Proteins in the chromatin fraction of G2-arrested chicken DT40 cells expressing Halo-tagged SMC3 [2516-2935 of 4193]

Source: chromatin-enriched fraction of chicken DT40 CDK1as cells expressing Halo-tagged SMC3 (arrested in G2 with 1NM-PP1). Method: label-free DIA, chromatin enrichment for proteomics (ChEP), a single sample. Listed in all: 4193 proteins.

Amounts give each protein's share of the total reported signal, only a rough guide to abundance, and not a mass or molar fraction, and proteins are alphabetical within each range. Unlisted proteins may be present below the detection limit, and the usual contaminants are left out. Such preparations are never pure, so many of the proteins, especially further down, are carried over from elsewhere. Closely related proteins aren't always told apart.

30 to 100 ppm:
symbol	description
A0A3Q3AA92	Protein phosphatase 4 catalytic subunit
A0A8V0X2C5	Neutral alpha-glucosidase AB
A0A8V0X6G2	RING-type E3 ubiquitin transferase
A0A8V0XBB3	CMP/dCMP-type deaminase domain-containing protein
A0A8V0ZMJ5	GIT ArfGAP 2
A0A8V1A7Z6	Hypoxia up-regulated protein 1
AARSD1	Alanyl-tRNA synthetase domain containing 1
ACO1	Cytoplasmic aconitate hydratase
ACTC1	Actin, alpha cardiac muscle 1
ADPRS	ADP-ribosylhydrolase ARH3
AFG3L2	AFG3 like matrix AAA peptidase subunit 2
AIMP1	Aminoacyl tRNA synthetase complex interacting multifunctional protein 1
AIP	AH receptor-interacting protein
AKAP13	A-kinase anchoring protein 13
ALDH18A1	Delta-1-pyrroline-5-carboxylate synthase
ANKFY1	Ankyrin repeat and FYVE domain containing 1
ANKRD10	Ankyrin repeat domain-containing protein 10
ANKRD11	Ankyrin repeat domain containing 11
ANKRD27	Ankyrin repeat domain 27
ARHGAP19	Rho GTPase activating protein 19
ARMC6	Armadillo repeat containing 6
ARPC3	Actin-related protein 2/3 complex subunit 3
ARVCF	Armadillo repeat deleted in velocardiofacial syndrome
ASB3	Ankyrin repeat and SOCS box containing 3
ASMT	Acetylserotonin O-methyltransferase
ASMTL	Acetylserotonin O-methyltransferase like
ATAD3B	ATPase family AAA domain containing 3A
ATF2	Cyclic AMP-dependent transcription factor ATF-2
ATP1A1	Sodium/potassium-transporting ATPase subunit alpha
ATP2C1	Calcium-transporting ATPase
ATP6V1B2	Vacuolar proton pump subunit B
ATXN7L1	Ataxin 7 like 1
BABAM1	BRISC and BRCA1 A complex member 1
BABAM2	BRISC and BRCA1-A complex member 2
BARD1	BRCA1 associated RING domain 1
BBS7	Bardet-Biedl syndrome 7 protein homolog
BCL6	B-cell CLL/lymphoma 6
BEND7	BEN domain containing 7
BICRA	BRD4 interacting chromatin remodeling complex associated protein
BMP2K	BMP2 inducible kinase
BRAT1	BRCA1 associated ATM activator 1
BRCA2	BRCA2, DNA repair associated
BRD1	Bromodomain containing 1
C11orf54	C11orf54 homolog
C12orf4	Chromosome 12 open reading frame 4
C18orf21	Chromosome 18 open reading frame 21
C1D	Nuclear nucleic acid-binding protein C1D
C5orf24	Chromosome 5 open reading frame 24
C7orf26	Integrator complex subunit 15
CAPZA2	F-actin-capping protein subunit alpha-2
CAPZB	F-actin-capping protein subunit beta isoforms 1 and 2
CARS1	Cysteine--tRNA ligase, cytoplasmic
CASP6	Caspase-6
CASP8	Caspase 8
CCDC25	Coiled-coil domain-containing protein 25
CCDC6	Coiled-coil domain containing 6
CCS	Superoxide dismutase
CDC45	Cell division cycle 45
CDK2AP2	Cyclin-dependent kinase 2-associated protein
CDK9	Cyclin-dependent kinase 9
CDKN2A	Cyclin-dependent kinase inhibitor 2A (melanoma, p16, inhibits CDK4)
CEP112	Centrosomal protein 112
CEP135	Centrosomal protein 135
CEP192	Centrosomal protein 192
CEP250	Centrosomal protein 250
CEP97	Centrosomal protein 97
CERS2	Ceramide synthase 2
CHEK2	Checkpoint and tumor suppressor protein 2
CHMP5	Charged multivesicular body protein 5
CKS1B	Cyclin-dependent kinases regulatory subunit
COG7	Conserved oligomeric Golgi complex subunit 7
COMMD9	COMM domain containing 9
COPG2	Coatomer subunit gamma
CORO7	Coronin
cpsmb7	Proteasome subunit beta
CRKL	CRK like proto-oncogene, adaptor protein
CTNNA1	Catenin alpha 1
CYFIP2	Cytoplasmic FMR1-interacting protein
DCLRE1A	DNA cross-link repair 1A protein
DDA1	DET1- and DDB1-associated protein 1
DEPTOR	DEP domain containing MTOR-interacting protein
DESI1	Desumoylating isopeptidase 1
DHCR7	7-dehydrocholesterol reductase
DIS3L	DIS3-like exonuclease 1
DLAT	Acetyltransferase component of pyruvate dehydrogenase complex
DNAAF5	Dynein axonemal assembly factor 5
DNAJC11	DnaJ heat shock protein family (Hsp40) member C11
DNPEP	Aspartyl aminopeptidase
DSCC1	Sister chromatid cohesion protein DCC1
DSN1	DSN1 homolog, MIS12 kinetochore complex component
DTWD1	tRNA-uridine aminocarboxypropyltransferase 1
DTX2	E3 ubiquitin-protein ligase
E1C7V7	Uncharacterized protein
EEF1AKMT1	EEF1A lysine methyltransferase 1
EIF2B1	Translation initiation factor eIF-2B subunit alpha
EIF4EBP3	Ankyrin repeat and KH domain containing 1
EMC1	ER membrane protein complex subunit 1
EPC2	Enhancer of polycomb homolog
EPFIP1L	Pre-mRNA polyadenylation factor Fip1 domain-containing protein
ERCC6L	ERCC excision repair 6 like, spindle assembly checkpoint helicase
ERI1	Exoribonuclease 1
ERICH1	Glutamate rich 1
EXOC3	Exocyst complex component 3
EXOSC8	Ribosomal RNA-processing protein 43
FAM110D	Family with sequence similarity 110 member D
FAM114A2	Family with sequence similarity 114 member A2
FAM133	Protein FAM133
FAM222B	Family with sequence similarity 222 member B
FAM76B	Protein FAM76B
FBRSL1	Fibrosin like 1
FBXO28	F-box protein 28
FBXO38	F-box protein 38
FHAD1	Forkhead associated phosphopeptide binding domain 1
GEMIN2	Gem nuclear organelle associated protein 2
GIPC1	GIPC PDZ domain containing family member 1
GLG1	Golgi apparatus protein 1
GLRX5	Glutaredoxin 5
GLUD2	Glutamate dehydrogenase 1, mitochondrial
GMNN	Geminin DNA replication inhibitor
GMPR2	GMP reductase
GOLGA3	Golgin A3
GON4L	GON-4-like protein
GOPC	Golgi associated PDZ and coiled-coil motif containing
GPATCH4	G patch domain-containing protein 4
GPHN	Gephyrin
GTF3A	Transcription factor IIIA
HARS1	histidine--tRNA ligase
HAUS6	HAUS augmin like complex subunit 6
hdac9	Histone deacetylase 9
HDGFRP3	HDGF like 3
HDX	Highly divergent homeobox
HERC4	HECT and RLD domain containing E3 ubiquitin protein ligase 4
HEXIM1	HEXIM P-TEFb complex subunit 1
HIP1	Huntingtin interacting protein 1
HMMR	Hyaluronan mediated motility receptor
HSD17B10	Hydroxysteroid 17-beta dehydrogenase 10
HSDL2	Hydroxysteroid dehydrogenase-like protein 2
HSF2	Heat shock factor protein 2
HSPA14	Heat shock protein family A (Hsp70) member 14
HTRA2	HtrA serine peptidase 2
HUS1	Checkpoint protein
IFRD1	Interferon related developmental regulator 1
IMPDH2	Inosine-5'-monophosphate dehydrogenase
INTS12	Integrator complex subunit 12
INTS6L	Integrator complex subunit 6 like
IQGAP2	IQ motif containing GTPase activating protein 2
IRAG2	Inositol 1,4,5-triphosphate receptor associated 2
IRAK2	Interleukin-1 receptor-associated kinase-like 2
IREB2	Iron-responsive element-binding protein 2
IRF5	Interferon regulatory factor 5
KANSL1L	KAT8 regulatory NSL complex subunit 1 like
KAT8	Histone acetyltransferase
KDSR	3-dehydrosphinganine reductase
KIDINS220	Kinase D interacting substrate 220
KIF1B	Kinesin family member 1B
KNTC1	Kinetochore associated 1
KYAT3	Kynurenine--oxoglutarate transaminase 3
L3MBTL3	L3MBTL histone methyl-lysine binding protein 3
L3MBTL4	SAM domain-containing protein
LANCL1	Glutathione S-transferase LANCL1
LASP1	LIM and SH3 domain protein 1
LCOR	Ligand dependent nuclear receptor corepressor
LDAH	Lipid droplet-associated hydrolase
LLGL1	LLGL scribble cell polarity complex component 1
LMAN2	Lectin, mannose binding 2
LOC100859273	HECT-type E3 ubiquitin transferase
LOC101751687	SHANK associated RH domain interactor
LOC107048990	Zinc finger protein 217
LOC107049018	UBZ2-type domain-containing protein
LOC107049500	Peroxisomal biogenesis factor 19
LOC107050559	Fructose-bisphosphate aldolase
LOC107050614	Prefoldin subunit 6
LOC107052718	Integrase
LOC107056278	N-acetyltransferase domain-containing protein
LOC424919	Deoxyribodipyrimidine photo-lyase
LOC427025	Nipped-B protein
LOC429518	Dedicator of cytokinesis protein 2
LOC776992	Uridine-cytidine kinase
LRPAP1	LDL receptor related protein associated protein 1
LSM14A	LSM14A, mRNA processing body assembly factor
LSM14B	LSM family member 14B
LSM6	LSM6 homolog, U6 small nuclear RNA and mRNA degradation associated
LSM8	U6 snRNA-associated Sm-like protein LSm8
LTV1	Protein LTV1 homolog
MAT2B	Methionine adenosyltransferase 2 subunit beta
MCM10	Protein MCM10 homolog
MED18	Mediator of RNA polymerase II transcription subunit 18
MED22	Mediator of RNA polymerase II transcription subunit 22
MED28	Mediator of RNA polymerase II transcription subunit 28
MEF2C	Myocyte enhancer factor 2C
MFN2	Mitofusin 2
MIB2	RING-type E3 ubiquitin transferase
MINA	Bifunctional lysine-specific demethylase and histidyl-hydroxylase
MIOS	Meiosis regulator for oocyte development
MKLN1	Muskelin 1
MKNK2	MAP kinase-interacting serine/threonine-protein kinase 2
MLF2	Myeloid leukemia factor 2
MOSPD1	Motile sperm domain containing 1
MPLKIP	M-phase specific PLK1 interacting protein
MSL2	E3 ubiquitin-protein ligase MSL2
MTPN	Myotrophin
MUTYH	Adenine DNA glycosylase
MYD88	Myeloid differentiation primary response protein MyD88
NARS	Asparagine--tRNA ligase, cytoplasmic
NECAP1	Adaptin ear-binding coat-associated protein 1
NEPRO	Nucleolus and neural progenitor protein
NFATC3	Nuclear factor of activated T cells 3
NFYC	Nuclear transcription factor Y subunit gamma
NSDHL	NAD(P) dependent steroid dehydrogenase-like
NUBP1	Nucleotide binding protein 1
NUCB2	Nucleobindin 2
NUCKS1	Nuclear casein kinase and cyclin dependent kinase substrate 1
NUDT1	Oxidized purine nucleoside triphosphate hydrolase
NUDT19	Acyl-coenzyme A diphosphatase NUDT19
NUDT5	Nudix hydrolase 5
ORC6	Origin recognition complex subunit 6
PALB2	Partner and localizer of BRCA2
PARG	poly(ADP-ribose) glycohydrolase
PDCL3	Phosducin-like protein 3
PDHA2	Pyruvate dehydrogenase E1 component subunit alpha
PDHB	Pyruvate dehydrogenase E1 component subunit beta
PEX5	Peroxisomal targeting signal 1 receptor
PGM2L1	Phosphoglucomutase 2 like 1
PGRMC2	Progesterone receptor membrane component 2
PHF21A	PHD finger protein 21A
PI4KB	Phosphatidylinositol 4-kinase beta
PIAS4	Protein inhibitor of activated STAT 4
PITRM1	Pitrilysin metalloproteinase 1
PM5	Prealbumin-like fold domain-containing protein
PMM1	Phosphomannomutase
PMS2	Mismatch repair endonuclease PMS2
PNISR	PNN interacting serine and arginine rich protein
PNRC1	Proline rich nuclear receptor coactivator 1
POLR2F	DNA-directed RNA polymerases I, II, and III subunit RPABC2
POLR3F	DNA-directed RNA polymerase III subunit RPC6
POLR3K	DNA-directed RNA polymerase III subunit RPC10
POU2F1	POU domain, class 2, transcription factor 1
PPAT	Amidophosphoribosyltransferase
PPHLN1	Periphilin 1
PPM1B	protein-serine/threonine phosphatase
PPP1R7	Protein phosphatase 1 regulatory subunit 7
PPP2R2A	Serine/threonine-protein phosphatase 2A 55 kDa regulatory subunit B
PPP4R1L	Putative WW-binding domain-containing protein
PPP4R3B	Serine/threonine-protein phosphatase 4 regulatory subunit 3-like central domain-containing protein
PPP6C	Serine/threonine-protein phosphatase
PREB	Prolactin regulatory element binding
PRKAA1	non-specific serine/threonine protein kinase
PRKACB	cAMP-dependent protein kinase
PRKCD	Protein kinase C delta type
PRUNE1	Prune exopolyphosphatase 1
PUS10	tRNA pseudouridine(55) synthase
PYGO2	Pygopus family PHD finger 2
QTRT2	Queuine tRNA-ribosyltransferase accessory subunit 2
RAB2A	Ras-related protein Rab-2A
RAB5A	RAB5A, member RAS onco family
RABGAP1L	Rab GTPase-activating protein 1-like
RAD17	RAD17 checkpoint clamp loader component
RAD51B	RAD51 paralog B
rad9	Cell cycle checkpoint control protein RAD9A
RANBP10	RAN binding protein 10
RARS	Arginine--tRNA ligase, cytoplasmic
RASAL1	RAS protein activator like 1
RBM46	RNA binding motif protein 46
RBMS2	RNA binding motif single stranded interacting protein 2
RILPL2	RILP-like protein 2
RNF114	RING-type E3 ubiquitin transferase
RPEL1	Ribulose-phosphate 3-epimerase
RPL37	Ribosomal protein L37
RPS27	40S ribosomal protein S27
RPS29	Small ribosomal subunit protein uS14
RXRA	Retinoic acid receptor RXR
SAR1A	GTP-binding protein SAR1a
SASH3	SAM and SH3 domain containing 3
SCP2	Sterol carrier protein 2
SDCBP	Syndecan binding protein
SEC24B	SEC24 homolog B, COPII coat complex component
SETX	Senataxin
SF3B4	Splicing factor 3b subunit 4
SGTB	Small glutamine rich tetratricopeptide repeat containing beta
SH3GLB1	Endophilin-B1
SIK3	non-specific serine/threonine protein kinase
SKA3	Spindle and kinetochore-associated protein 3
SKI	Ski oncogene
SKIC8	Superkiller complex protein 8
SLC7A6OS	Probable RNA polymerase II nuclear localization protein SLC7A6OS
SMG7	Nonsense-mediated mRNA decay factor
SMS	Spermine synthase
SMYD5	Protein-lysine N-trimethyltransferase SMYD5
SNX17	Sorting nexin-17
SNX2	Sorting nexin-2
SNX5	Sorting nexin
SP1	Sp1 transcription factor
SPCS3	Signal peptidase complex subunit 3
SPHK1	Sphingosine kinase 1
SPR	Sepiapterin reductase
SPTLC1	Serine palmitoyltransferase 1
SRP19	Signal recognition particle 19 kDa protein
SRPK2	non-specific serine/threonine protein kinase
SRPRA	SRP receptor alpha subunit
STEEP1	STING ER exit protein
STIL	STIL centriolar assembly protein
STRIP1	Striatin interacting protein 1
STT3A	Dolichyl-diphosphooligosaccharide--protein glycosyltransferase subunit STT3A
SUB1	Activated RNA polymerase II transcriptional coactivator p15
SUGP2	SURP and G-patch domain containing 2
SUPT20H	Transcription factor SPT20 homolog
TAB1	TGF-beta activated kinase 1 (MAP3K7) binding protein 1
TADA3	Transcriptional adaptor 3
TAF10	TATA-box binding protein associated factor 10
TBC1D31	TBC1 domain family member 31
TBCE	Tubulin-specific chaperone E
TBL2	Transducin beta like 2
TEX10	Testis expressed 10
TFCP2	Transcription factor CP2
TIMM8A	Mitochondrial import inner membrane translocase subunit
TIPIN	TIMELESS-interacting protein
TM9SF3	Transmembrane 9 superfamily member
TMX3	Thioredoxin related transmembrane protein 3
TOP3A	DNA topoisomerase
TOP3B	DNA topoisomerase
TRABD	TraB domain containing
TRAF3IP3	TRAF3 interacting protein 3
TRAPPC9	Trafficking protein particle complex subunit 9
TRMT6	tRNA (adenine(58)-N(1))-methyltransferase non-catalytic subunit TRM6
TSEN54	tRNA splicing endonuclease subunit 54
TTC3	RING-type E3 ubiquitin transferase
TTF2	Transcription termination factor 2
TXLNA	Taxilin alpha
UAP1	UDP-N-acetylglucosamine pyrophosphorylase 1
UBE2T	Ubiquitin conjugating enzyme E2 T
UBR1	E3 ubiquitin-protein ligase
UBR3	E3 ubiquitin-protein ligase
UFL1	E3 UFM1-protein ligase 1
UFSP2	Ufm1-specific protease 2
USP20	Ubiquitin carboxyl-terminal hydrolase
USP24	Ubiquitin specific peptidase 24
USP9Y	ubiquitinyl hydrolase 1
VEZF1	Vascular endothelial zinc finger 1
VGLL4	Vestigial like family member 4
VPS33B	Vacuolar protein sorting-associated protein 33B
VPS72	Vacuolar protein sorting-associated protein 72 homolog
WDR26	WD repeat-containing protein 26
WDR55	WD repeat-containing protein 55
WDR59	GATOR2 complex protein WDR59
WDR90	WD repeat domain 90
WRN	DNA helicase
XRCC5	X-ray repair cross complementing 5
ZBTB17	Zinc finger and BTB domain containing 17
ZBTB38	Zinc finger and BTB domain containing 38
ZFAND3	Zinc finger AN1-type containing 3
ZFHX3	Zinc finger homeobox 3
ZFYVE21	Zinc finger FYVE-type containing 21
ZGRF1	GRF-type domain-containing protein
ZNF318	Zinc finger protein 318
ZNF507	Zinc finger protein 507
ZNF518B	Zinc finger protein 518B
ZNF598	RING-type E3 ubiquitin transferase
ZNF740	Zinc finger protein 740
ZNFY1	MHCY region zinc finger protein 1

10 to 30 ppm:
gene	name
A0A8V1A0P8	Gypsy retrotransposon integrase-like protein 1
ALDOA	Fructose-bisphosphate aldolase
AP2M1	AP-2 complex subunit mu
ARHGAP10	Rho GTPase activating protein 10
ATP13A1	Endoplasmic reticulum transmembrane helix translocase
ATXN10	Ataxin-10
BRIP1	Fanconi anemia group J protein homolog
C2H8ORF76	Chromosome 8 open reading frame 76
CABIN1	Calcineurin binding protein 1
CBL	E3 ubiquitin-protein ligase CBL
CCNH	Cyclin-H
CENPO	Centromere protein O
CNPY2	DUF3456 domain-containing protein
CORO1B	Coronin
DCTN6	Dynactin subunit 6
DHRS11	Dehydrogenase/reductase SDR family member 11
FBXO3	F-box protein 3
GFPT2	glutamine--fructose-6-phosphate transaminase (isomerizing)
GTPBP10	GTP-binding protein 10
HSD17B13	Estradiol 17-beta-dehydrogenase 11
ILRUN	Protein ILRUN
ING2	Inhibitor of growth protein
ITPR2	Inositol 1,4,5-trisphosphate receptor
JARID2	Protein Jumonji
KCTD5	BTB domain-containing protein
LOC107049580	BolA family member 1
MAP1LC3B	Microtubule associated protein 1 light chain 3 beta
MCM8	DNA helicase MCM8
MCPH1	Microcephalin 1
MSL1	MSL complex subunit 1
MYBL2	Myb-related protein B
NAA25	N(alpha)-acetyltransferase 25, NatB auxiliary subunit
NDUFA10	NADH dehydrogenase [ubiquinone] 1 alpha subcomplex subunit 10, mitochondrial
NUS1	ditrans,polycis-polyprenyl diphosphate synthase [(2E,6E)-farnesyldiphosphate specific]
PGAM5	Serine/threonine-protein phosphatase PGAM5, mitochondrial
PHAX	Phosphorylated adapter RNA export protein
POLDIP2	DNA polymerase delta interacting protein 2
PPIP5K2	Inositol hexakisphosphate and diphosphoinositol-pentakisphosphate kinase
PYGL	Alpha-1,4 glucan phosphorylase
RAB8A	Ras-related protein Rab-8A
RABEP1	Rabaptin, RAB GTPase binding effector protein 1
RETSAT	All-trans-retinol 13,14-reductase
RPS6KB1	Ribosomal protein S6 kinase
SAR1B	GTP-binding protein SAR1b
SBF1	SET binding factor 1
SH3GL1	Endophilin-A2
SIRT2	NAD-dependent protein deacetylase sirtuin-2
SLC25A6	ADP/ATP translocase
SNAP29	Synaptosomal-associated protein 29
TCEA2	Transcription elongation factor
TFDP3	Transcription factor
TLE4	Transducin like enhancer of split 4
UBE2D1	Ubiquitin conjugating enzyme E2 D1
VIPAS39	Spermatogenesis-defective protein 39 homolog
VPS39	VPS39 subunit of HOPS complex
WDR73	WD repeat domain 73
ZCCHC9	Zinc finger CCHC-type containing 9
ZEB1	Zinc finger E-box-binding homeobox 1
ZFX	C2H2-type domain-containing protein
ZMYM2	Zinc finger MYM-type containing 2
ZNF423	Zinc finger protein 423